# Protein changes after heterozygous Klhl13 and Dusp9 deletion in female mouse embryonic stem cells

Female 1.8 XX mouse embryonic stem cells with one copy each of the X-linked genes Klhl13 and Dusp9 deleted are compared with unmodified XX cells. Dusp9 is a phosphatase that restrains MAP kinase signalling. Klhl13 is a substrate adaptor of the Cullin 3 E3 ubiquitin ligase that targets proteins for degradation. Reducing both to a single copy mimics their dosage in cells with one active X.

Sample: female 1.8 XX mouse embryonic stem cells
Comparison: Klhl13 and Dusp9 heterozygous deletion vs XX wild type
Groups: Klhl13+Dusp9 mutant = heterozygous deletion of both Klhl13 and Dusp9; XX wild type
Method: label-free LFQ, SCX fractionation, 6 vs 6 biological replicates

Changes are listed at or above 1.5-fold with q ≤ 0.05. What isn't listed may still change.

Of 4659 proteins tested, 80 were higher and 56 lower in “Klhl13+Dusp9 mutant” than in “XX wild type”.

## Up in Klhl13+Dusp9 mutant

| gene | protein name | factor | consistent replicates |
| --- | --- | --- | --- |
| Trip11 | Thyroid hormone receptor interactor 11 | 7.6-fold | 3/3 |
| Ifi30 | Gamma-interferon-inducible lysosomal thiol reductase | 4.4-fold | 5/5 |
| Cox17 | Cytochrome c oxidase copper chaperone | 3.4-fold | 6/6 |
| Cotl1 | Coactosin-like protein | 3.1-fold | 6/6 |
| Enpp3 | Ectonucleotide pyrophosphatase/phosphodiesterase family member 3 | 2.8-fold | 6/6 |
| Rbm47 | RNA-binding protein 47 | 2.8-fold | 6/6 |
| Crip1 | Cysteine-rich protein 1 | 2.6-fold | 6/6 |
| Spry4 | Protein sprouty homolog 4 | 2.6-fold | 6/6 |
| Sfn | 14-3-3 protein sigma | 2.5-fold | 6/6 |
| Hsd17b14 | L-fucose dehydrogenase | 2.5-fold | 6/6 |
| Tecr | Very-long-chain enoyl-CoA reductase | 2.4-fold | 6/6 |
| Plcg2 | 1-phosphatidylinositol 4,5-bisphosphate phosphodiesterase gamma-2 | 2.3-fold | 6/6 |
| Capg | Macrophage-capping protein | 2.3-fold | 6/6 |
| Syce2 | Synaptonemal complex central element protein 2 | 2.3-fold | 6/6 |
| Cbfb | Core-binding factor subunit beta | 2.2-fold | 6/6 |
| Cgn | Cingulin | 2.2-fold | 6/6 |
| Ifrd1 | Interferon-related developmental regulator 1 | 2.2-fold | 6/6 |
| Ivns1abp | Influenza virus NS1A-binding protein homolog | 2.1-fold | 6/6 |
| Ftl1 | Ferritin light chain 1 | 2-fold | 6/6 |
| Decr1 | 2,4-dienoyl-CoA reductase [(3E)-enoyl-CoA-producing], mitochondrial | 2-fold | 4/4 |
| Sh3bgrl | Adapter Sh3bgrl | 2-fold | 6/6 |
| Usp26 | Ubiquitin carboxyl-terminal hydrolase 26 | 2-fold | 6/6 |
| Sptbn2 | Spectrin beta chain | 1.9-fold | 6/6 |
| Hmgn5 | High mobility group nucleosome-binding domain-containing protein 5 | 1.9-fold | 6/6 |
| Serpinb9b | R86 | 1.9-fold | 5/5 |
| Akr1b8 | Aldose reductase-related protein 2 | 1.9-fold | 6/6 |
| Nqo1 | NAD(P)H dehydrogenase [quinone] 1 | 1.9-fold | 6/6 |
| Ddah1 | N(G),N(G)-dimethylarginine dimethylaminohydrolase 1 | 1.8-fold | 6/6 |
| Dnmt3b | DNA (cytosine-5)-methyltransferase 3B | 1.8-fold | 6/6 |
| Slc12a4 | Solute carrier family 12 member 4 | 1.8-fold | 6/6 |
| Nutf2 | Nuclear transport factor 2 | 1.8-fold | 6/6 |
| Rhox5 | Homeobox protein Rhox5 | 1.8-fold | 6/6 |
| Esrp1 | Epithelial splicing regulatory protein 1 | 1.8-fold | 6/6 |
| Plcd1 | 1-phosphatidylinositol 4,5-bisphosphate phosphodiesterase delta-1 | 1.8-fold | 6/6 |
| Coq9 | Ubiquinone biosynthesis protein COQ9, mitochondrial | 1.8-fold | 6/6 |
| Dus2 | tRNA-dihydrouridine(20) synthase [NAD(P)+]-like | 1.8-fold | 6/6 |
| Tnpo2 | Transportin-2 | 1.7-fold | 6/6 |
| Mvd | Diphosphomevalonate decarboxylase | 1.7-fold | 6/6 |
| Lgals1 | Galectin-1 | 1.7-fold | 6/6 |
| Rigi | Antiviral innate immune response receptor RIG-I | 1.7-fold | 6/6 |
| Tfap2c | Transcription factor AP-2 gamma | 1.7-fold | 6/6 |
| Crip2 | Cysteine-rich protein 2 | 1.7-fold | 6/6 |
| Rad23a | UV excision repair protein RAD23 homolog A | 1.7-fold | 6/6 |
| Aprt | Adenine phosphoribosyltransferase | 1.7-fold | 6/6 |
| Sord | Sorbitol dehydrogenase | 1.7-fold | 6/6 |
| Plec | Plectin | 1.7-fold | 6/6 |
| Adk | Adenosine kinase | 1.7-fold | 6/6 |
| Cfdp1 | Craniofacial development protein 1 | 1.7-fold | 6/6 |
| Dhx38 | Pre-mRNA-splicing factor ATP-dependent RNA helicase PRP16 | 1.7-fold | 6/6 |
| Coil | Coilin | 1.7-fold | 6/6 |
| Fabp5 | Fatty acid-binding protein 5 | 1.7-fold | 6/6 |
| Castor1 | Cytosolic arginine sensor for mTORC1 subunit 1 | 1.7-fold | 4/4 |
| Map1lc3b | Microtubule-associated protein 1 light chain 3 beta | 1.7-fold | 6/6 |
| Tcf25 | Ribosome quality control complex subunit TCF25 | 1.7-fold | 6/6 |
| Peg10 | Retrotransposon-derived protein PEG10 | 1.6-fold | 6/6 |
| Zcchc9 | Zinc finger CCHC domain-containing protein 9 | 1.6-fold | 6/6 |
| Tarbp1 | tRNA (guanosine(18)-2'-O)-methyltransferase TARBP1 | 1.6-fold | 5/5 |
| Dynll2 | Dynein light chain 2, cytoplasmic | 1.6-fold | 6/6 |
| Xlr5b | X-linked lymphocyte-regulated 5B | 1.6-fold | 6/6 |
| Got2 | Aspartate aminotransferase, mitochondrial | 1.6-fold | 6/6 |
| Usp10 | Ubiquitin carboxyl-terminal hydrolase 10 | 1.6-fold | 6/6 |
| Cc2d1a | Coiled-coil and C2 domain-containing protein 1A | 1.6-fold | 6/6 |
| Niban1 | Protein Niban 1 | 1.6-fold | 6/6 |
| Dhps | Deoxyhypusine synthase | 1.6-fold | 6/6 |
| Anxa11 | Annexin A11 | 1.6-fold | 6/6 |
| Fcsk | L-fucose kinase | 1.6-fold | 6/6 |
| E2f4 | Transcription factor E2F4 | 1.6-fold | 6/6 |
| Hsbp1 | Heat shock factor-binding protein 1 | 1.6-fold | 6/6 |
| Mapk3 | Mitogen-activated protein kinase 3 | 1.6-fold | 6/6 |
| Ank3 | Ankyrin-3 | 1.6-fold | 6/6 |
| Nbn | Nibrin | 1.5-fold | 6/6 |
| Man2b1 | Lysosomal alpha-mannosidase | 1.5-fold | 6/6 |
| Vac14 | Protein VAC14 homolog | 1.5-fold | 6/6 |
| Pak1 | Serine/threonine-protein kinase PAK 1 | 1.5-fold | 5/5 |
| Emc8 | ER membrane protein complex subunit 8 | 1.5-fold | 6/6 |
| Dync1li2 | Cytoplasmic dynein 1 light intermediate chain 2 | 1.5-fold | 6/6 |
| Crmp1 | Dihydropyrimidinase-related protein 1 | 1.5-fold | 6/6 |
| Pir | Pirin | 1.5-fold | 6/6 |
| Rad50 | DNA repair protein RAD50 | 1.5-fold | 6/6 |
| Rbm34 | RNA-binding protein 34 | 1.5-fold | 6/6 |

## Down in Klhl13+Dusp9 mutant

| gene name | protein name | factor | consistent replicates |
| --- | --- | --- | --- |
| Klhl13 | Kelch-like protein 13 | 2.8-fold | 6/6 |
| Dpysl4 | Dihydropyrimidinase-related protein 4 | 2.8-fold | 6/6 |
| Myof | Myoferlin | 2.5-fold | 6/6 |
| Apobec2 | C->U-editing enzyme APOBEC-2 | 2.5-fold | 6/6 |
| Ncam1 | Neural cell adhesion molecule 1 | 2.3-fold | 6/6 |
| Sfrp1 | Secreted frizzled-related protein 1 | 2.2-fold | 3/3 |
| Dusp9 | Dual specificity protein phosphatase | 2.2-fold | 6/6 |
| Htra1 | Serine protease HTRA1 | 2.2-fold | 5/5 |
| Foxd3/Foxq1/Foxd4/… | Forkhead box protein D3 | 2.1-fold | 4/4 |
| Triml2 | Tripartite motif family-like 2 | 2-fold | 6/6 |
| H1-0 | Histone H1.0 | 2-fold | 6/6 |
| Calcoco2 | Calcium-binding and coiled-coil domain-containing protein 2 | 2-fold | 6/6 |
| Mtmr12 | Myotubularin-related protein 12 | 2-fold | 6/6 |
| Pnma6e | PNMA family member 6E | 1.9-fold | 6/6 |
| Rhox2a | Reproductive homeobox 2A | 1.9-fold | 4/4 |
| Limd2 | LIM domain-containing protein 2 | 1.9-fold | 2/2 |
| Smpdl3b | Acid sphingomyelinase-like phosphodiesterase 3b | 1.9-fold | 5/5 |
| Lmo7 | LIM domain only 7 | 1.9-fold | 6/6 |
| Jam2 | Junctional adhesion molecule B | 1.9-fold | 5/5 |
| Tbx3 | T-box transcription factor TBX3 | 1.9-fold | 6/6 |
| Epb41l1 | Band 4.1-like protein 1 | 1.9-fold | 6/6 |
| Isoc2a | Isochorismatase domain-containing protein 2A | 1.9-fold | 6/6 |
| Stat1 | Signal transducer and activator of transcription 1 | 1.9-fold | 6/6 |
| Ireb2 | Iron-responsive element-binding protein 2 | 1.8-fold | 5/5 |
| Mfge8 | Lactadherin | 1.8-fold | 6/6 |
| Rcn1 | Reticulocalbin-1 | 1.8-fold | 6/6 |
| Mmrn2 | Multimerin-2 | 1.8-fold | 5/5 |
| Gss | Glutathione synthetase | 1.8-fold | 6/6 |
| Vim | Vimentin | 1.8-fold | 6/6 |
| Ank2 | Ankyrin-2 | 1.7-fold | 5/5 |
| Kank4 | KN motif and ankyrin repeat domain-containing protein 4 | 1.7-fold | 5/5 |
| Nsmce4a | Non-structural maintenance of chromosomes element 4 | 1.7-fold | 5/5 |
| Coro2b | Coronin-2B | 1.7-fold | 5/5 |
| Nid1 | Nidogen-1 | 1.7-fold | 6/6 |
| Cndp2 | Cytosolic non-specific dipeptidase | 1.7-fold | 6/6 |
| Idh2 | Isocitrate dehydrogenase [NADP], mitochondrial | 1.7-fold | 6/6 |
| Ca13 | Carbonic anhydrase 13 | 1.7-fold | 6/6 |
| Mettl18 | Histidine protein methyltransferase 1 homolog | 1.6-fold | 2/2 |
| Oas1a | 2'-5'-oligoadenylate synthase 1A | 1.6-fold | 6/6 |
| Cth | Cystathionine gamma-lyase | 1.6-fold | 6/6 |
| Mogs | Mannosyl-oligosaccharide glucosidase | 1.6-fold | 6/6 |
| Tfeb | Transcription factor EB | 1.6-fold | 6/6 |
| Acss2 | Acetyl-coenzyme A synthetase, cytoplasmic | 1.6-fold | 6/6 |
| Ndufs5 | NADH dehydrogenase [ubiquinone] iron-sulfur protein 5 | 1.6-fold | 6/6 |
| Ahnak | AHNAK nucleoprotein | 1.6-fold | 6/6 |
| Agrn | Agrin | 1.6-fold | 6/6 |
| Sparc | SPARC | 1.5-fold | 6/6 |
| Tubb2b | Tubulin beta-2B chain | 1.5-fold | 6/6 |
| Lama1 | Laminin subunit alpha-1 | 1.5-fold | 6/6 |
| Wdr45 | WD repeat domain phosphoinositide-interacting protein 4 | 1.5-fold | 6/6 |
| Tdrp | Testis development-related protein | 1.5-fold | 5/6 |
| Cald1 | Caldesmon 1 | 1.5-fold | 6/6 |
| Kyat3 | Kynurenine--oxoglutarate transaminase 3 | 1.5-fold | 6/6 |
| Tax1bp3 | Tax1-binding protein 3 | 1.5-fold | 3/3 |
| Igfbp2 | Insulin-like growth factor-binding protein 2 | 1.5-fold | 5/6 |
| Mtm1 | Myotubularin | 1.5-fold | 6/6 |

Klhl13 and Dusp9 are each reduced roughly two- to threefold, and the MAP kinase target Spry4 rises. Many of the same shifts appear in XO cells, which also carry a single copy of both genes. Mutant and control groups are each made of two independently derived clones, and the six replicates per group are three repeats of each clone, so some changes may reflect clonal variation.